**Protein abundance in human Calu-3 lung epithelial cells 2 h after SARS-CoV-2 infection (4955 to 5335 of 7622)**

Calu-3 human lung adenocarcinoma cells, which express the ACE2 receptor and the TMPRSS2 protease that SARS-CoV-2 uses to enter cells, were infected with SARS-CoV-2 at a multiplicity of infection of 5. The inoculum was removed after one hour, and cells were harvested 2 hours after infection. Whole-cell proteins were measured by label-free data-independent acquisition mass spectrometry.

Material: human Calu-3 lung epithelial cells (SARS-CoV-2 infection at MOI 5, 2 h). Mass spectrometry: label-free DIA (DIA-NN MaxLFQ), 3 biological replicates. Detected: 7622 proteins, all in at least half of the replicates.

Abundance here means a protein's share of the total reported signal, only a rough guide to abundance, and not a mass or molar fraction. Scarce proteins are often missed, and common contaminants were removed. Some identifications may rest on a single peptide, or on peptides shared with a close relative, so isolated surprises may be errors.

rank,gene,description,share (ppm)
4955,IRF6,Interferon regulatory factor 6,15
4956,HERC5,E3 ISG15--protein ligase HERC5,15
4957,GTF2H3,General transcription factor IIH subunit 3,15
4958,PGPEP1,Pyroglutamyl-peptidase 1,15
4959,RRM1,Ribonucleoside-diphosphate reductase large subunit,15
4960,CDC16,Cell division cycle protein 16 homolog,15
4961,NAT1,Arylamine N-acetyltransferase 1,15
4962,GNPDA2,Glucosamine-6-phosphate deaminase 2,15
4963,TMEM9B,Transmembrane protein 9B,15
4964,CBX6,Chromobox protein homolog 6,15
4965,COPRS,Coordinator of PRMT5 and differentiation stimulator,15
4966,RABEP1,Rab GTPase-binding effector protein 1,15
4967,WDR89,WD repeat-containing protein 89,15
4968,CDC42EP1,Cdc42 effector protein 1,15
4969,L1CAM,Neural cell adhesion molecule L1,15
4970,KIAA1191,Putative monooxygenase p33MONOX,15
4971,PMS2,Mismatch repair endonuclease PMS2,15
4972,AAMDC,Mth938 domain-containing protein,15
4973,RNF149,E3 ubiquitin-protein ligase RNF149,15
4974,STX17,Syntaxin-17,15
4975,TNFRSF10A,Tumor necrosis factor receptor superfamily member 10A,15
4976,FAM3A,Protein FAM3A,15
4977,SELENOO,"Protein adenylyltransferase SelO, mitochondrial",15
4978,DDX31,ATP-dependent DNA helicase DDX31,15
4979,RAP1GAP,Rap1 GTPase-activating protein 1,15
4980,CMTR2,Cap-specific mRNA (nucleoside-2'-O-)-methyltransferase 2,15
4981,BAK1,Bcl-2 homologous antagonist/killer,15
4982,GLA,Alpha-galactosidase A,15
4983,SEC24D,Protein transport protein Sec24D,15
4984,TMEM223,Transmembrane protein 223,15
4985,RELB,Transcription factor RelB,15
4986,SMARCA1,SWI/SNF-related matrix-associated actin-dependent regulator of chromatin subfamily A member 1,15
4987,VRK3,Serine/threonine-protein kinase VRK3,15
4988,KLF5,Krueppel-like factor 5,15
4989,VANGL1,Vang-like protein 1,15
4990,PTRH1,Peptidyl-tRNA hydrolase,15
4991,TANC1,Protein TANC1,15
4992,ZNF264,Zinc finger protein 264,15
4993,CD40,Tumor necrosis factor receptor superfamily member 5,15
4994,SCRN3,Secernin-3,15
4995,NBEA,Neurobeachin,14
4996,FIBP,Acidic fibroblast growth factor intracellular-binding protein,14
4997,TMEM87A,Transmembrane protein 87A,14
4998,HPS3,BLOC-2 complex member HPS3,14
4999,SEL1L3,Protein sel-1 homolog 3,14
5000,TSR3,18S rRNA aminocarboxypropyltransferase,14
5001,MAD2L1BP,MAD2L1-binding protein,14
5002,N4BP1,NEDD4-binding protein 1,14
5003,TBC1D9,TBC1 domain family member 9,14
5004,TACC3,Transforming acidic coiled-coil-containing protein 3,14
5005,PHPT1,14 kDa phosphohistidine phosphatase,14
5006,PEX13,Peroxisomal membrane protein PEX13,14
5007,CRYZL1,Quinone oxidoreductase-like protein 1,14
5008,SLU7,Pre-mRNA-splicing factor SLU7,14
5009,TANK,TRAF family member-associated NF-kappa-B activator,14
5010,PARG,Poly(ADP-ribose) glycohydrolase,14
5011,ABCB10,"ATP-binding cassette sub-family B member 10, mitochondrial",14
5012,MRPS18A,Large ribosomal subunit protein mL66,14
5013,CRYM,Ketimine reductase mu-crystallin,14
5014,EIF2AK4,eIF-2-alpha kinase GCN2,14
5015,SGF29,SAGA-associated factor 29,14
5016,POLD3,DNA polymerase delta subunit 3,14
5017,PHC3,Polyhomeotic-like protein 3,14
5018,TRIM2,Tripartite motif-containing protein 2,14
5019,SLC30A5,Proton-coupled zinc antiporter SLC30A5,14
5020,OPLAH,5-oxoprolinase,14
5021,GDPD4,Glycerophosphodiester phosphodiesterase domain-containing protein 4,14
5022,CD99,CD99 antigen,14
5023,RAB3IP,Rab-3A-interacting protein,14
5024,UPF3B,Regulator of nonsense transcripts 3B,14
5025,IFI44L,Interferon-induced protein 44-like,14
5026,CDR2,Cerebellar degeneration-related protein 2,14
5027,MELTF,Melanotransferrin,14
5028,SMIM7,Small integral membrane protein 7,14
5029,MRM2,"rRNA methyltransferase 2, mitochondrial",14
5030,C5orf22,UPF0489 protein C5orf22,14
5031,BUD13,BUD13 homolog,14
5032,SYF2,Pre-mRNA-splicing factor SYF2,14
5033,ZC3HAV1L,Zinc finger CCCH-type antiviral protein 1-like,14
5034,SLC39A7,Zinc transporter SLC39A7,14
5035,NFYA,Nuclear transcription factor Y subunit alpha,14
5036,RBM26,RNA-binding protein 26,14
5037,ORC3,Origin recognition complex subunit 3,14
5038,PIGO,"GPI ethanolamine phosphate transferase 3, catalytic subunit",14
5039,TRIM24,Transcription intermediary factor 1-alpha,14
5040,TFCP2,Alpha-globin transcription factor CP2,14
5041,MBD3,Methyl-CpG-binding domain protein 3,14
5042,CES2,Cocaine esterase,14
5043,CRAT,Carnitine O-acetyltransferase,14
5044,SUOX,"Sulfite oxidase, mitochondrial",14
5045,KCTD14,BTB/POZ domain-containing protein KCTD14,14
5046,PTPRG,Receptor-type tyrosine-protein phosphatase gamma,14
5047,LRRC57,Leucine-rich repeat-containing protein 57,14
5048,MTFMT,"Methionyl-tRNA formyltransferase, mitochondrial",14
5049,NPNT,Nephronectin,14
5050,RUNX1,Runt-related transcription factor 1,14
5051,INCENP,Inner centromere protein,14
5052,RAB4B,Ras-related protein Rab-4B,14
5053,FGD6,"FYVE, RhoGEF and PH domain-containing protein 6",14
5054,WWP2,NEDD4-like E3 ubiquitin-protein ligase WWP2,14
5055,DHX33,ATP-dependent RNA helicase DHX33,14
5056,REEP4,Receptor expression-enhancing protein 4,14
5057,TMED8,Protein TMED8,14
5058,PRIM1,DNA primase small subunit,14
5059,RPAP1,RNA polymerase II-associated protein 1,14
5060,ZNF346,Zinc finger protein 346,14
5061,VRK2,Serine/threonine-protein kinase VRK2,14
5062,SGSH,N-sulphoglucosamine sulphohydrolase,14
5063,IFT81,Intraflagellar transport protein 81 homolog,14
5064,GPS2,G protein pathway suppressor 2,14
5065,AZGP1,Zinc-alpha-2-glycoprotein,14
5066,PTPRH,Receptor-type tyrosine-protein phosphatase H,14
5067,CCNH,Cyclin-H,14
5068,PTPRE,Receptor-type tyrosine-protein phosphatase epsilon,14
5069,SHKBP1,SH3KBP1-binding protein 1,14
5070,PEX6,Peroxisomal ATPase PEX6,14
5071,CAMSAP2,Calmodulin-regulated spectrin-associated protein 2,14
5072,MAN1A2,"Mannosyl-oligosaccharide 1,2-alpha-mannosidase IB",14
5073,RNASEH2C,Ribonuclease H2 subunit C,14
5074,ANKMY2,Ankyrin repeat and MYND domain-containing protein 2,14
5075,TCF20,Transcription factor 20,14
5076,ATR,Serine/threonine-protein kinase ATR,14
5077,UBP1,Upstream-binding protein 1,14
5078,ATG101,Autophagy-related protein 101,14
5079,RETREG2,Reticulophagy regulator 2,14
5080,SMAD4,Mothers against decapentaplegic homolog 4,14
5081,RAB33B,Ras-related protein Rab-33B,14
5082,SFSWAP,"Splicing factor, suppressor of white-apricot homolog",14
5083,DPP8,Dipeptidyl peptidase 8,14
5084,ZMIZ2,Zinc finger MIZ domain-containing protein 2,14
5085,HAUS5,HAUS augmin-like complex subunit 5,14
5086,ARHGEF7,Rho guanine nucleotide exchange factor 7,14
5087,TCAF1,TRPM8 channel-associated factor 1,14
5088,MICB,MHC class I polypeptide-related sequence B,14
5089,PDPK1,3-phosphoinositide-dependent protein kinase 1,14
5090,ATE1,Arginyl-tRNA--protein transferase 1,14
5091,THTPA,Thiamine-triphosphatase,14
5092,GRK6,G protein-coupled receptor kinase 6,14
5093,FANCD2,Fanconi anemia group D2 protein,14
5094,MARK3,MAP/microtubule affinity-regulating kinase 3,14
5095,ARAP3,"Arf-GAP with Rho-GAP domain, ANK repeat and PH domain-containing protein 3",14
5096,RALGPS2,Ras-specific guanine nucleotide-releasing factor RalGPS2,14
5097,PPP6R2,Serine/threonine-protein phosphatase 6 regulatory subunit 2,14
5098,NSMCE2,E3 SUMO-protein ligase NSE2,14
5099,PLPP6,Polyisoprenoid diphosphate/phosphate phosphohydrolase PLPP6,14
5100,SAAL1,Protein SAAL1,14
5101,BOD1L1,Biorientation of chromosomes in cell division protein 1-like 1,14
5102,SERINC3,Serine incorporator 3,14
5103,ECD,Protein ecdysoneless homolog,14
5104,FOXO3,Forkhead box protein O3,14
5105,ZMYM3,Zinc finger MYM-type protein 3,14
5106,NKIRAS2,NF-kappa-B inhibitor-interacting Ras-like protein 2,14
5107,WIPI1,WD repeat domain phosphoinositide-interacting protein 1,14
5108,TMEM192,Transmembrane protein 192,14
5109,FOXP1,Forkhead box protein P1,14
5110,POLR3C,DNA-directed RNA polymerase III subunit RPC3,14
5111,RREB1,Ras-responsive element-binding protein 1,14
5112,LPGAT1,Acyl-CoA:lysophosphatidylglycerol acyltransferase 1,14
5113,COX15,Heme A synthase COX15,14
5114,TP53,Cellular tumor antigen p53,14
5115,GPRC5C,G-protein coupled receptor family C group 5 member C,14
5116,PIK3CB,"Phosphatidylinositol 4,5-bisphosphate 3-kinase catalytic subunit beta isoform",14
5117,PCCA,"Propionyl-CoA carboxylase alpha chain, mitochondrial",14
5118,C1orf226,Uncharacterized protein C1orf226,14
5119,CAV1,Caveolin-1,14
5120,GINS2,DNA replication complex GINS protein PSF2,14
5121,DYNLL2,"Dynein light chain 2, cytoplasmic",14
5122,GDF9,Growth/differentiation factor 9,14
5123,OAS1,2'-5'-oligoadenylate synthase 1,14
5124,UIMC1,BRCA1-A complex subunit RAP80,14
5125,ZDHHC20,Palmitoyltransferase ZDHHC20,14
5126,CDK13,Cyclin-dependent kinase 13,14
5127,SNIP1,Smad nuclear-interacting protein 1,14
5128,GGA3,ADP-ribosylation factor-binding protein GGA3,14
5129,PSEN1,Presenilin-1,14
5130,TOR1B,Torsin-1B,14
5131,CBLC,E3 ubiquitin-protein ligase CBL-C,14
5132,ZC3H7A,Zinc finger CCCH domain-containing protein 7A,14
5133,NAA40,N-alpha-acetyltransferase 40,14
5134,OPTN,Optineurin,14
5135,MIEF1,Mitochondrial dynamics protein MIEF1,14
5136,MIGA1,Mitoguardin 1,14
5137,SMG5,Nonsense-mediated mRNA decay factor SMG5,14
5138,CST3,Cystatin-C,14
5139,DHPS,Deoxyhypusine synthase,13
5140,PPP4R3B,Serine/threonine-protein phosphatase 4 regulatory subunit 3B,13
5141,CCDC59,Thyroid transcription factor 1-associated protein 26,13
5142,UBXN6,UBX domain-containing protein 6,13
5143,PNPLA6,Patatin-like phospholipase domain-containing protein 6,13
5144,SGPP2,Sphingosine-1-phosphate phosphatase 2,13
5145,STK25,Serine/threonine-protein kinase 25,13
5146,COMTD1,Catechol O-methyltransferase domain-containing protein 1,13
5147,PGBD5,PiggyBac transposable element-derived protein 5,13
5148,INTS7,Integrator complex subunit 7,13
5149,EFR3A,Protein EFR3 homolog A,13
5150,KRTDAP,Keratinocyte differentiation-associated protein,13
5151,RRM2B,Ribonucleoside-diphosphate reductase subunit M2 B,13
5152,GNB1L,Guanine nucleotide-binding protein subunit beta-like protein 1,13
5153,C2CD5,C2 domain-containing protein 5,13
5154,NDUFAF7,"Protein arginine methyltransferase NDUFAF7, mitochondrial",13
5155,PCF11,Pre-mRNA cleavage complex 2 protein Pcf11,13
5156,NOL4L,Nucleolar protein 4-like,13
5157,LARP6,La-related protein 6,13
5158,TIMELESS,Protein timeless homolog,13
5159,PEX1,Peroxisomal ATPase PEX1,13
5160,RRN3,RNA polymerase I-specific transcription initiation factor RRN3,13
5161,OTULINL,Inactive ubiquitin thioesterase OTULINL,13
5162,HIKESHI,Protein Hikeshi,13
5163,PPARD,Peroxisome proliferator-activated receptor delta,13
5164,GDAP1,Ganglioside-induced differentiation-associated protein 1,13
5165,ECT2,Protein ECT2,13
5166,MBOAT2,Membrane-bound glycerophospholipid O-acyltransferase 2,13
5167,UBL7,Ubiquitin-like protein 7,13
5168,RIOK2,Serine/threonine-protein kinase RIO2,13
5169,SMARCA2,SWI/SNF-related matrix-associated actin-dependent regulator of chromatin subfamily A member 2,13
5170,PRXL2B,Prostamide/prostaglandin F synthase,13
5171,SLC9A7,Sodium/hydrogen exchanger 7,13
5172,MBLAC2,Acyl-coenzyme A thioesterase MBLAC2,13
5173,CAMLG,Guided entry of tail-anchored proteins factor CAMLG,13
5174,ZNF787,Zinc finger protein 787,13
5175,MSH3,DNA mismatch repair protein Msh3,13
5176,BAD,Bcl2-associated agonist of cell death,13
5177,TRAPPC11,Trafficking protein particle complex subunit 11,13
5178,JUN,Transcription factor Jun,13
5179,BCL9L,B-cell CLL/lymphoma 9-like protein,13
5180,ARAP1,"Arf-GAP with Rho-GAP domain, ANK repeat and PH domain-containing protein 1",13
5181,PDSS2,All trans-polyprenyl-diphosphate synthase PDSS2,13
5182,FGFR4,Fibroblast growth factor receptor 4,13
5183,ANKRD40,Ankyrin repeat domain-containing protein 40,13
5184,RIOX2,Ribosomal oxygenase 2,13
5185,CYP4V2,Cytochrome P450 4V2,13
5186,ACTR5,Actin-related protein 5,13
5187,SLC16A7,Monocarboxylate transporter 2,13
5188,ZGPAT,Zinc finger CCCH-type with G patch domain-containing protein,13
5189,SNX11,Sorting nexin-11,13
5190,ZDHHC3,Palmitoyltransferase ZDHHC3,13
5191,DNLZ,DNL-type zinc finger protein,13
5192,GINS4,DNA replication complex GINS protein SLD5,13
5193,MAP4K4,Mitogen-activated protein kinase kinase kinase kinase 4,13
5194,TASOR,Protein TASOR,13
5195,POLI,DNA polymerase iota,13
5196,ORMDL2,ORM1-like protein 2,13
5197,C9orf78,Splicing factor C9orf78,13
5198,CD68,Macrosialin,13
5199,PIGBOS1,Protein PIGBOS1,13
5200,RACGAP1,Rac GTPase-activating protein 1,13
5201,TPCN1,Two pore channel protein 1,13
5202,CEACAM6,Cell adhesion molecule CEACAM6,13
5203,SLC38A10,Solute carrier family 38 member 10,13
5204,BCL7C,B-cell CLL/lymphoma 7 protein family member C,13
5205,HDAC6,Protein deacetylase HDAC6,13
5206,IRS1,Insulin receptor substrate 1,13
5207,RPS6KA1,Ribosomal protein S6 kinase alpha-1,13
5208,UBASH3B,Ubiquitin-associated and SH3 domain-containing protein B,13
5209,C1orf50,Uncharacterized protein C1orf50,13
5210,CDK5RAP1,Mitochondrial tRNA methylthiotransferase CDK5RAP1,13
5211,MECOM,Histone-lysine N-methyltransferase MECOM,13
5212,RUNDC1,RUN domain-containing protein 1,13
5213,KIF22,Kinesin-like protein KIF22,13
5214,NOMO1,BOS complex subunit NOMO1,13
5215,OXSM,"3-oxoacyl-[acyl-carrier-protein] synthase, mitochondrial",13
5216,UBE2F,NEDD8-conjugating enzyme UBE2F,13
5217,BORCS5,BLOC-1-related complex subunit 5,13
5218,ITPRIPL2,"Inositol 1,4,5-trisphosphate receptor-interacting protein-like 2",13
5219,AGR3,Anterior gradient protein 3,13
5220,SPIN1,Spindlin-1,13
5221,MTO1,"5-taurinomethyluridine-[tRNA] synthase subunit MTO1, mitochondrial",13
5222,OSBPL11,Oxysterol-binding protein-related protein 11,13
5223,DMAC2,Distal membrane-arm assembly complex protein 2,13
5224,PACC1,Proton-activated chloride channel,13
5225,P2RX4,P2X purinoceptor 4,13
5226,EOGT,EGF domain-specific O-linked N-acetylglucosamine transferase,13
5227,AP4B1,AP-4 complex subunit beta-1,13
5228,MAN2C1,Alpha-mannosidase 2C1,13
5229,TUBGCP4,Gamma-tubulin complex component 4,13
5230,MON1B,Vacuolar fusion protein MON1 homolog B,13
5231,NDE1,Nuclear distribution protein nudE homolog 1,13
5232,AGT,Angiotensinogen,13
5233,MTARC2,Mitochondrial amidoxime reducing component 2,13
5234,ERICH1,Glutamate-rich protein 1,13
5235,BRAP,BRCA1-associated protein,13
5236,PRR12,Proline-rich protein 12,13
5237,SLC25A40,Mitochondrial glutathione transporter SLC25A40,13
5238,PYGO2,Pygopus homolog 2,13
5239,ANKRD13A,Ankyrin repeat domain-containing protein 13A,13
5240,TRIM38,E3 ubiquitin-protein ligase TRIM38,13
5241,FAM89A,Protein FAM89A,13
5242,PI4KA,Phosphatidylinositol 4-kinase alpha,13
5243,JMY,Junction-mediating and -regulatory protein,13
5244,WFDC2,WAP four-disulfide core domain protein 2,13
5245,MOXD1,DBH-like monooxygenase protein 1,13
5246,BEND3,BEN domain-containing protein 3,13
5247,PGS1,"CDP-diacylglycerol--glycerol-3-phosphate 3-phosphatidyltransferase, mitochondrial",13
5248,CHEK2,Serine/threonine-protein kinase Chk2,13
5249,FKRP,Ribitol 5-phosphate transferase FKRP,13
5250,PDLIM2,PDZ and LIM domain protein 2,13
5251,CCDC97,Coiled-coil domain-containing protein 97,13
5252,RGS3,Regulator of G-protein signaling 3,13
5253,SLC25A17,Peroxisomal membrane protein PMP34,13
5254,LRIG3,Leucine-rich repeats and immunoglobulin-like domains protein 3,13
5255,TRAPPC12,Trafficking protein particle complex subunit 12,13
5256,CDC37L1,Hsp90 co-chaperone Cdc37-like 1,13
5257,CXXC1,CXXC-type zinc finger protein 1,13
5258,MLST8,Target of rapamycin complex subunit LST8,13
5259,ASF1A,Histone chaperone ASF1A,13
5260,VPS8,Vacuolar protein sorting-associated protein 8 homolog,13
5261,LEPROT,Leptin receptor gene-related protein,13
5262,UBR7,Putative E3 ubiquitin-protein ligase UBR7,13
5263,IRAK4,Interleukin-1 receptor-associated kinase 4,13
5264,USP16,Ubiquitin carboxyl-terminal hydrolase 16,13
5265,TSC2,Tuberin,13
5266,SLC18B1,MFS-type transporter SLC18B1,13
5267,CPNE8,Copine-8,13
5268,TAOK1,Serine/threonine-protein kinase TAO1,13
5269,TTC34,Tetratricopeptide repeat protein 34,13
5270,FAM118A,Protein FAM118A,13
5271,NEBL,Nebulette,13
5272,FBXL6,F-box/LRR-repeat protein 6,13
5273,CEBPE,CCAAT/enhancer-binding protein epsilon,13
5274,PALMD,Palmdelphin,13
5275,TIMM29,Mitochondrial import inner membrane translocase subunit Tim29,13
5276,TAF4,Transcription initiation factor TFIID subunit 4,13
5277,BBX,HMG box transcription factor BBX,13
5278,CENPB,Major centromere autoantigen B,13
5279,SMIM12,Small integral membrane protein 12,13
5280,COMMD8,COMM domain-containing protein 8,13
5281,EFNA5,Ephrin-A5,13
5282,PHYKPL,5-phosphohydroxy-L-lysine phospho-lyase,13
5283,PLEKHG3,Pleckstrin homology domain-containing family G member 3,13
5284,DMXL1,DmX-like protein 1,13
5285,NF2,Merlin,13
5286,KDM1B,Lysine-specific histone demethylase 2,13
5287,DOCK9,Dedicator of cytokinesis protein 9,13
5288,PRKRIP1,PRKR-interacting protein 1,13
5289,DNM1,Dynamin-1,13
5290,TTC14,Tetratricopeptide repeat protein 14,13
5291,GALNT10,Polypeptide N-acetylgalactosaminyltransferase 10,13
5292,PCNX3,Pecanex-like protein 3,13
5293,NUP42,Nucleoporin NUP42,13
5294,LAMTOR2,Ragulator complex protein LAMTOR2,13
5295,TGFBI,Transforming growth factor-beta-induced protein ig-h3,13
5296,TMEM38B,Trimeric intracellular cation channel type B,13
5297,LAMA4,Laminin subunit alpha-4,13
5298,TIMM13,Mitochondrial import inner membrane translocase subunit Tim13,13
5299,STARD7,"StAR-related lipid transfer protein 7, mitochondrial",13
5300,SLC37A4,Glucose-6-phosphate exchanger SLC37A4,13
5301,SCPEP1,Retinoid-inducible serine carboxypeptidase,13
5302,APAF1,Apoptotic protease-activating factor 1,13
5303,RFK,Riboflavin kinase,13
5304,EXT2,Exostosin-2,12
5305,SLC30A9,"Proton-coupled zinc antiporter SLC30A9, mitochondrial",12
5306,KDM5D,Lysine-specific demethylase 5D,12
5307,C6orf89,Bombesin receptor-activated protein C6orf89,12
5308,MTRR,Methionine synthase reductase,12
5309,DNAJC21,DnaJ homolog subfamily C member 21,12
5310,MT-CO3,Cytochrome c oxidase subunit 3,12
5311,NCOR1,Nuclear receptor corepressor 1,12
5312,KIF23,Kinesin-like protein KIF23,12
5313,MUL1,Mitochondrial ubiquitin ligase activator of NFKB 1,12
5314,ZNF609,Zinc finger protein 609,12
5315,PROSER2,Proline and serine-rich protein 2,12
5316,MLLT6,Protein AF-17,12
5317,WASHC2A,WASH complex subunit 2A,12
5318,ANO6,Anoctamin-6,12
5319,USP48,Ubiquitin carboxyl-terminal hydrolase 48,12
5320,VPS39,Vam6/Vps39-like protein,12
5321,GTF2H1,General transcription factor IIH subunit 1,12
5322,RWDD1,RWD domain-containing protein 1,12
5323,ERICH3,Glutamate-rich protein 3,12
5324,FCHSD1,F-BAR and double SH3 domains protein 1,12
5325,CIC,Protein capicua homolog,12
5326,JAG1,Protein jagged-1,12
5327,TRABD,TraB domain-containing protein,12
5328,FOXK2,Forkhead box protein K2,12
5329,TANGO2,Transport and Golgi organization protein 2 homolog,12
5330,BECN1,Beclin-1,12
5331,KIAA1143,Uncharacterized protein KIAA1143,12
5332,GJA1,Gap junction alpha-1 protein,12
5333,DOCK6,Dedicator of cytokinesis protein 6,12
5334,GSTZ1,Maleylacetoacetate isomerase,12
5335,RSBN1L,Lysine-specific demethylase RSBN1L,12